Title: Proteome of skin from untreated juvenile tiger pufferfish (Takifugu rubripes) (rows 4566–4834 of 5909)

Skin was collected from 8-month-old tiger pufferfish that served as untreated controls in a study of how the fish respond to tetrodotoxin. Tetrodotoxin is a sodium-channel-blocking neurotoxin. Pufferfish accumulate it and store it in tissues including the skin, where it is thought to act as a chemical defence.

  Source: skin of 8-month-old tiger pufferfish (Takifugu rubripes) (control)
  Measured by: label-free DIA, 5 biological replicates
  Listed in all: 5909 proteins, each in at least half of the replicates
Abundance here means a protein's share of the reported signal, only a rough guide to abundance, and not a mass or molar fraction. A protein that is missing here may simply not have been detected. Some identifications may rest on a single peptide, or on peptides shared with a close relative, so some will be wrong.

Calnexin (LOC101069714): 6 ppm; E3 ubiquitin-protein ligase PPP1R11 (ppp1r11): 6 ppm; NBAS subunit of NRZ tethering complex (A0A674MJR9): 5.9 ppm; vesicle-fusing ATPase (vps4a): 5.9 ppm; C->U-editing enzyme APOBEC-2-like (LOC101071689): 5.9 ppm; Mitochondrial fission factor (A0A3B5K0L7): 5.9 ppm; Carnitine O-acetyltransferase (LOC101074598): 5.9 ppm; Histone acetyltransferase type B catalytic subunit (hat1): 5.9 ppm; Ubiquitin-conjugating enzyme E2 R1-like (LOC101073638): 5.9 ppm; Acid sphingomyelinase-like phosphodiesterase (smpdl3a): 5.9 ppm; Leucine zipper and EF-hand containing transmembrane protein 2 (LETM2): 5.9 ppm; N-acylneuraminate-9-phosphatase-like (LOC101072969): 5.9 ppm; E3 ubiquitin-protein ligase TRIM39-like (LOC101072596): 5.9 ppm; CLPTM1 regulator of GABA type A receptor forward trafficking (clptm1): 5.9 ppm; Mitochondrial ribosomal protein S22 (mrps22): 5.9 ppm; Cryptochrome-1-like (LOC101062553): 5.9 ppm; FGFR1 oncogene partner (FOP) N-terminal dimerisation domain-containing protein (cep43): 5.9 ppm; STING ER exit protein (c9hxorf56): 5.9 ppm; NACHT domain-containing protein (A0A674MWE4): 5.9 ppm; Grainyhead like transcription factor 1 (grhl1): 5.9 ppm; Inactive rhomboid protein (RHBDF2): 5.9 ppm; Ephrin-B1 (efnb1): 5.9 ppm, detected in 4 of 5; Beta-soluble NSF attachment protein (LOC101080037): 5.9 ppm.
Influenza virus NS1A binding protein a (A0A674MQ34): 5.8 ppm; TRAF-interacting protein with FHA domain-containing protein A (TIFA): 5.8 ppm; Tubulin beta chain (tubb6): 5.8 ppm; Ubiquitin carboxyl-terminal hydrolase CYLD (CYLD): 5.8 ppm; Rho related BTB domain containing 2a (RHOBTB2): 5.8 ppm; Glucose-induced degradation protein 8-B homolog (LOC101073127): 5.8 ppm; Sec1 family domain containing 2 (scfd2): 5.8 ppm; Cap-specific mRNA (nucleoside-2'-O-)-methyltransferase 1 (cmtr1): 5.8 ppm; E2F transcription factor 4 (e2f4): 5.8 ppm, detected in 4 of 5; E3 ubiquitin-protein ligase (UBR1): 5.8 ppm; RNA polymerase II subunit M (polr2m): 5.8 ppm; KN motif and ankyrin repeat domains 3 (kank3): 5.8 ppm; Tripartite motif containing 25, like (trim25l): 5.8 ppm; receptor protein-tyrosine kinase (LOC101071528): 5.8 ppm; RNA methyltransferase (LOC101077954): 5.8 ppm, detected in 4 of 5; tRNA(Met) cytidine acetyltransferase TmcA N-terminal domain-containing protein (H2V3D6): 5.8 ppm; Galectin (A0A674NTK3): 5.8 ppm, detected in 3 of 5; Ring finger and CHY zinc finger domain containing 1 (rchy1): 5.8 ppm, detected in 3 of 5; TRPM8 channel-associated factor homolog (LOC101070630): 5.8 ppm; Large ribosomal subunit protein mL40 (mrpl40): 5.8 ppm; Ubiquitin-conjugating enzyme E2 B (ube2b): 5.8 ppm, detected in 4 of 5; Phosphatidylinositol glycan anchor biosynthesis class S (pigs): 5.8 ppm; GRIP and coiled-coil domain containing 1 (gcc1): 5.8 ppm.
Epithelial membrane protein 2 (emp2): 5.8 ppm; Peroxisomal trans-2-enoyl-CoA reductase (pecr): 5.8 ppm; URI1 prefoldin like chaperone (uri1): 5.8 ppm; E3 ubiquitin-protein ligase pellino homolog 2-like (LOC101067344): 5.8 ppm; Histamine N-methyltransferase (LOC101066023): 5.8 ppm, detected in 4 of 5; Lysophosphatidylcholine acyltransferase 1-like (LOC101073378): 5.8 ppm; Pleckstrin homology-like domain, family A, member 3 (H2U272): 5.8 ppm; Epoxide hydrolase (ephx1): 5.7 ppm; receptor protein-tyrosine kinase (AXL): 5.7 ppm, detected in 4 of 5; Unconventional myosin-Ig-like (LOC101069989): 5.7 ppm; 2-oxoglutarate and iron dependent oxygenase domain containing 3 (ogfod3): 5.7 ppm; N-acetyltransferase 8 (putative) (NAT8B): 5.7 ppm; Cerebellar degeneration related protein 2 like (CDR2L): 5.7 ppm; Protein phosphatase 1 regulatory subunit 14A-like (LOC101063966): 5.7 ppm; Ras-interacting protein 1 (LOC101063059): 5.7 ppm; Dymeclin (DYM): 5.7 ppm; Carboxylic ester hydrolase (LOC101064418): 5.7 ppm; [histone H3]-trimethyl-L-lysine(9) demethylase (A0A674MI31): 5.7 ppm; Rab proteins geranylgeranyltransferase component A (A0A674NGB7): 5.7 ppm; NCK associated protein 1 like (nckap1l): 5.7 ppm; Lipid scramblase CLPTM1L (LOC101079108): 5.7 ppm; Voltage-dependent L-type calcium channel subunit beta-1 (cacnb1): 5.7 ppm; NACHT domain-containing protein (A0A674MRS1): 5.7 ppm, detected in 4 of 5.
Phosphatidylcholine transfer protein (pctp): 5.7 ppm; Dedicator of cytokinesis protein 11 (LOC101073522): 5.7 ppm; PKD domain-containing protein (A0A3B5K9G4): 5.7 ppm, detected in 3 of 5; Integrin alpha-M-like (LOC101074990): 5.7 ppm; RNA polymerase II subunit A C-terminal domain phosphatase SSU72 (ssu72): 5.7 ppm; non-specific serine/threonine protein kinase (LOC101072852): 5.7 ppm; Synaptopodin (synpo): 5.7 ppm; Endothelin-converting enzyme 1 (A0A674MBR0): 5.6 ppm, detected in 4 of 5; Potassium channel tetramerization domain containing 15 (KCTD15): 5.6 ppm; ATP synthase mitochondrial F1 complex assembly factor 1 (A0A674N3Y3): 5.6 ppm; RWD domain containing 4 (rwdd): 5.6 ppm; GTP-binding protein 1 (LOC101066869): 5.6 ppm, detected in 4 of 5; Fer-1 like family member 6 (FER1L6): 5.6 ppm; DIS3-like exonuclease 2 (dis3l2): 5.6 ppm; acetyl-CoA carboxylase (acaca): 5.6 ppm; Coiled-coil-helix-coiled-coil-helix domain-containing protein 7 (chchd7): 5.6 ppm, detected in 4 of 5; PAN2-PAN3 deadenylation complex subunit PAN3 (PAN3): 5.6 ppm; DNA topoisomerase I (top1beta): 5.6 ppm, detected in 4 of 5; Phosphatidylinositol glycan anchor biosynthesis class U (pigu): 5.6 ppm, detected in 4 of 5; Uncharacterized protein (LOC101068092): 5.6 ppm; Metal transporter (cnnm4): 5.6 ppm; RNA-binding protein with serine-rich domain 1-like (LOC101074911): 5.6 ppm; Family with sequence similarity 13 member A (FAM13A): 5.6 ppm, detected in 4 of 5.
Metastasis associated 1 (MTA1): 5.6 ppm; HECT-type E3 ubiquitin transferase (SMURF2): 5.6 ppm; Tyrosine--tRNA ligase (yars2): 5.6 ppm; Elongation factor G, mitochondrial (GFM1): 5.6 ppm; Transient receptor potential cation channel subfamily M member 4-like (LOC101061927): 5.6 ppm, detected in 4 of 5; VPS39 subunit of HOPS complex (vps39): 5.6 ppm; Replication factor C subunit 4 (rfc4): 5.6 ppm; PDX1 C-terminal inhibiting factor 1 (A0A674P9C4): 5.6 ppm; Cytochrome P450 family 8 subfamily B member 1 (CYP8B1): 5.6 ppm, detected in 3 of 5; Si:dkey-222n6.2 (LOC101074919): 5.6 ppm, detected in 4 of 5; Endoplasmic reticulum transmembrane helix translocase (atp13a1): 5.6 ppm; RNA binding motif protein 26 (RBM26): 5.6 ppm; Eukaryotic translation initiation factor 4E family member 2 (eif4e2): 5.5 ppm; Si:dkey-73n8.3 (si:dkey-73n8.3): 5.5 ppm, detected in 4 of 5; Spartin (spart): 5.5 ppm; UTP18 small subunit processome component (utp18): 5.5 ppm; WASP actin nucleation promoting factor (LOC101071646): 5.5 ppm; folate gamma-glutamyl hydrolase (LOC101071237): 5.5 ppm; Cleavage and polyadenylation specificity factor subunit 3-like (LOC101075419): 5.5 ppm; Interleukin-18 (Q6IMH3): 5.5 ppm; uroporphyrinogen-III synthase (uros): 5.5 ppm, detected in 4 of 5; Splicing factor 3B subunit 5 (sf3b5): 5.5 ppm, detected in 4 of 5; SRCR domain-containing protein (A0A3B5JYA0): 5.5 ppm, detected in 3 of 5.
Hydroxymethylglutaryl-CoA synthase (hmgcs1): 5.5 ppm; Lysyl oxidase homolog (A0A674MGX1): 5.5 ppm; Golgi SNAP receptor complex member 2 (gosr2): 5.5 ppm; RNA helicase (dhx16): 5.5 ppm; Phospholipid scramblase (LOC101078918): 5.5 ppm, detected in 4 of 5; Protein odr-4 homolog (odr4): 5.5 ppm; FinTRIM family, member 83 (LOC115252685): 5.5 ppm, detected in 3 of 5; Protein CASC3 (casc3): 5.5 ppm, detected in 4 of 5; Calcyclin-binding protein (cacybp): 5.5 ppm; Thrombomodulin (LOC101067342): 5.5 ppm; Gamma-taxilin-like (LOC101078216): 5.5 ppm; SR-related CTD associated factor 4 (SCAF4): 5.5 ppm; Small ribosomal subunit protein mS29 (dap3): 5.4 ppm; Osteoclastogenesis associated transmembrane protein 1 (OSTM1): 5.4 ppm; Interferon related developmental regulator 1 (ifrd1): 5.4 ppm, detected in 4 of 5; Sulfatase modifying factor 2 (sumf2): 5.4 ppm; Lysine-specific demethylase (KDM3B): 5.4 ppm; Prune exopolyphosphatase 1 (prune1): 5.4 ppm; Large ribosomal subunit protein mL53 (mrpl53): 5.4 ppm, detected in 4 of 5; Negative elongation factor complex member B (A0A3B5KB50): 5.4 ppm; A-kinase anchor protein (AKAP84): 5.4 ppm; Tetraspanin (cd151): 5.4 ppm, detected in 4 of 5; Deoxyhypusine hydroxylase (dohh): 5.4 ppm.
U3 small nucleolar ribonucleoprotein protein MPP10 (mphosph10): 5.4 ppm; Protein Smaug homolog 1 (SAMD4A): 5.4 ppm; Ubiquitin conjugation factor E4 A (UBE4A): 5.4 ppm; Solute carrier family 35 member C1 (slc35c1): 5.4 ppm, detected in 4 of 5; Translational activator of cytochrome c oxidase I (TACO1): 5.4 ppm; Pancreatic progenitor cell differentiation and proliferation factor a (LOC101073585): 5.4 ppm; Uridylate-specific endoribonuclease (LOC101079064): 5.4 ppm; Leucine rich repeat (in FLII) interacting protein 1a (A0A674MXK8): 5.4 ppm, detected in 4 of 5; S-adenosylmethionine-dependent nucleotide dehydratase RSAD2 (rsad2): 5.4 ppm; Nuclear receptor subfamily 2 group F member 6-like (LOC101075267): 5.4 ppm; Succinate dehydrogenase assembly factor 2, mitochondrial (SDHAF2): 5.4 ppm, detected in 3 of 5; Short coiled-coil protein (SCOC): 5.3 ppm, detected in 4 of 5; phosphatidylinositol-3,5-bisphosphate 3-phosphatase (mtmr3): 5.3 ppm; Rho family-interacting cell polarization regulator 1-like (LOC101075166): 5.3 ppm, detected in 4 of 5; long-chain-fatty-acid--CoA ligase (A0A674NDX9): 5.3 ppm; ASH2 like, histone lysine methyltransferase complex subunit (ash2l): 5.3 ppm; Renin receptor (A0A674MPV5): 5.3 ppm; Large ribosomal subunit protein mL38 (mrpl38): 5.3 ppm; Dihydropyrimidinase like 5 (dpysl5): 5.3 ppm; Splicing factor YJU2 (yju2): 5.3 ppm, detected in 4 of 5; RNA binding motif protein 24 (rbm24): 5.3 ppm; RAB34, member RAS oncogene family (rab34): 5.3 ppm; Protein FAM189B-like (LOC101063840): 5.3 ppm.
Cleavage and polyadenylation specificity factor subunit 4 (cpsf4): 5.3 ppm; Galactosamine (N-acetyl)-6-sulfatase (galns): 5.3 ppm, detected in 4 of 5; Endosome-lysosome associated apoptosis and autophagy regulator 1 (elapor1): 5.3 ppm; Serine/threonine protein phosphatase 2A regulatory subunit (LOC101069307): 5.3 ppm; CRAL-TRIO domain-containing protein (A0A674NQQ8): 5.3 ppm; Nck-associated protein 1 (nckap1): 5.3 ppm; procollagen-proline 3-dioxygenase (P3H3): 5.3 ppm; Tight junction protein ZO-2 (LOC101077970): 5.3 ppm; Histone deacetylase (hdac4): 5.3 ppm; [histone H3]-trimethyl-L-lysine(9) demethylase (LOC101079555): 5.3 ppm, detected in 3 of 5; Transcription initiation factor IIB (A0A3B5KHC5): 5.3 ppm; Dynein light chain Tctex-type 3 (dynlt3): 5.3 ppm; Calcium-transporting ATPase (A0A674MAP3): 5.3 ppm, detected in 4 of 5; Trimeric intracellular cation channel type B (TMEM38B): 5.3 ppm; Si:ch211-165b10.3 (A0A674MZR2): 5.3 ppm, detected in 4 of 5; DCN1-like protein (A0A3B5KAK9): 5.3 ppm; RNA binding motif protein 12B (H2UDS9): 5.3 ppm; Interferon-related developmental regulator 2 (LOC101062968): 5.2 ppm; small monomeric GTPase (LOC101080194): 5.2 ppm; La ribonucleoprotein 6, translational regulator (larp6): 5.2 ppm; Conserved oligomeric Golgi complex subunit 2 (cog2): 5.2 ppm; Sp1 transcription factor (sp1): 5.2 ppm; 1-phosphatidylinositol 4,5-bisphosphate phosphodiesterase gamma (plcg1): 5.2 ppm.
RING-type E3 ubiquitin transferase (trim36): 5.2 ppm, detected in 4 of 5; EARP complex and GARP complex interacting protein 1 (A0A674MMM6): 5.2 ppm; Rasd family member 4 (A0A6D2WBD2): 5.2 ppm; E3 ubiquitin-protein ligase CHIP (stub1): 5.2 ppm; Dishevelled segment polarity protein 2 (dvl2): 5.2 ppm; Hydroxysteroid 11-beta dehydrogenase 1 like (hsd11b1l): 5.2 ppm; Leucine rich repeats and calponin homology domain containing 2 (LRCH2): 5.2 ppm; FERM, ARHGEF and pleckstrin domain-containing protein 1 (FARP1): 5.2 ppm; alpha-1,2-Mannosidase (man1a2): 5.2 ppm, detected in 4 of 5; GRB10 interacting GYF protein 1 (GIGYF1): 5.2 ppm; Large ribosomal subunit protein mL43 (A0A674MNH2): 5.2 ppm; GIPC PDZ domain containing family member 2 (gipc2): 5.2 ppm; 2-methoxy-6-polyprenyl-1,4-benzoquinol methylase, mitochondrial (coq5): 5.2 ppm; SH3 domain-containing YSC84-like protein 1 (A0A674NLV7): 5.2 ppm, detected in 4 of 5; Phosphorylase b kinase regulatory subunit (phka1): 5.2 ppm; Trafficking protein particle complex 8 (TRAPPC8): 5.2 ppm; Signal-induced proliferation-associated 1-like protein 1 (SIPA1): 5.2 ppm; Alpha-galactosidase (gla): 5.1 ppm; Gephyrin (GPHN): 5.1 ppm; non-specific serine/threonine protein kinase (stk25): 5.1 ppm, detected in 4 of 5; Replication termination factor 2 (rtf2): 5.1 ppm, detected in 3 of 5; ZnT-1 (ZnT-1): 5.1 ppm; Translocation protein SEC62 (A0A674NE18): 5.1 ppm, detected in 4 of 5.
Proline rich mitotic checkpoint control factor (prcc): 5.1 ppm; Cytokine receptor like factor 3 (crlf3): 5.1 ppm; Neuropilin-1a-like (NRP1): 5.1 ppm, detected in 4 of 5; Rho guanine nucleotide exchange factor 26 (ARHGEF26): 5.1 ppm, detected in 4 of 5; TIR domain-containing protein (TICAM): 5.1 ppm; ATPase inhibitor, mitochondrial (atp5if1): 5.1 ppm; von Willebrand factor A domain-containing protein 7-like (LOC105417476): 5.1 ppm, detected in 4 of 5; Fucosyltransferase (fut9): 5.1 ppm; ER membrane protein complex subunit 8 (emc8): 5.1 ppm; phosphoinositide 5-phosphatase (synj1): 5.1 ppm; Exosome component 2 (exosc2): 5.1 ppm; Deoxyribonuclease-1-like 1 (LOC101070408): 5.1 ppm; protein-tyrosine-phosphatase (LOC101064305): 5.1 ppm, detected in 4 of 5; DEF6 guanine nucleotide exchange factor a (def6): 5.1 ppm; Protein APCDD1 (APCDD1): 5.1 ppm; Protein phosphatase 1 regulatory subunit 21 (ppp1r21): 5.1 ppm; CKLF like MARVEL transmembrane domain containing 3 (cmtm3): 5.1 ppm; Missing oocyte, meiosis regulator, homolog (Drosophila) (A0A674NG27): 5.1 ppm; Oxysterol-binding protein-related protein 3 (LOC101070446): 5.1 ppm; Mitochondrial pyruvate carrier (A0A674NHQ5): 5.1 ppm; Eps8 like 1a (eps8l1a): 5.1 ppm; Abhydrolase domain containing 17Ab (ABHD17A): 5 ppm; RNA helicase (LOC101073509): 5 ppm.
Lysocardiolipin acyltransferase 1 (lclat1): 5 ppm; Tripartite motif containing 65 (trim65): 5 ppm, detected in 4 of 5; Solute carrier family 25 member 14 (A0A674MN91): 5 ppm; Ring finger protein 113A (rnf113a): 5 ppm; Atlastin-2 (LOC101073058): 5 ppm; Tyrosine-protein kinase (LOC101068778): 5 ppm, detected in 3 of 5; Mitogen-activated protein kinase kinase kinase kinase (A0A674PAD5): 5 ppm; Ragulator complex protein LAMTOR1 (lamtor1): 5 ppm; Cyanovirin-N domain-containing protein (A0A674MGM4): 5 ppm, detected in 3 of 5; NudE neurodevelopment protein 1 (NDE1): 5 ppm; Sodium/potassium-transporting ATPase subunit beta (atp1b3): 5 ppm; PAN2-PAN3 deadenylation complex catalytic subunit PAN2 (PAN2): 5 ppm; Uncharacterized protein (A0A674MIT0): 5 ppm; Sperm acrosome associated 4 like (A0A674P419): 5 ppm, detected in 4 of 5; Mesoderm specific transcript (MEST): 5 ppm; Arf-GAP with Rho-GAP domain, ANK repeat and PH domain-containing protein 1-like (LOC105417453): 5 ppm; Protein sel-1 homolog 3-like (LOC101077113): 5 ppm; F-box and WD repeat domain containing 9 (fbxw9): 5 ppm, detected in 4 of 5; Thyroid hormone receptor interactor 11 (trip11): 5 ppm; Surfeit locus protein 1 (surf1): 5 ppm; 7-dehydrocholesterol reductase (LOC101071896): 5 ppm; O-phosphoseryl-tRNA(Sec) selenium transferase (sepsecs): 5 ppm; WD repeat domain-containing protein 83 (A0A3B5KG38): 5 ppm, detected in 3 of 5.
Ligand of numb-protein X 1 (lnx1): 5 ppm; non-specific serine/threonine protein kinase (srpk1): 5 ppm; Myopalladin (A0A674NZF4): 5 ppm, detected in 3 of 5; P2X purinoceptor (p2rx1): 5 ppm, detected in 4 of 5; EEF1A lysine methyltransferase 2 (EEF1AKMT2): 5 ppm; phospholipase A2 (pla2g6): 5 ppm, detected in 4 of 5; Versican core protein (A0A674PBS6): 5 ppm, detected in 4 of 5; C3H1-type domain-containing protein (A0A674MSK0): 5 ppm; E2 NEDD8-conjugating enzyme (ube2f): 5 ppm; Queuine tRNA-ribosyltransferase catalytic subunit 1 (QTRT1): 5 ppm, detected in 4 of 5; Solute carrier family 25 member 51b (A0A674PDW5): 5 ppm; Ras-associated and pleckstrin homology domains-containing protein 1-like (LOC101073885): 5 ppm; RING-type E3 ubiquitin transferase (rnf213b): 4.9 ppm; Ras-related protein Rab-33B (LOC101061685): 4.9 ppm, detected in 4 of 5; RAD50 interactor 1 (rint1): 4.9 ppm; T-cell surface antigen CD2-like (LOC105419610): 4.9 ppm.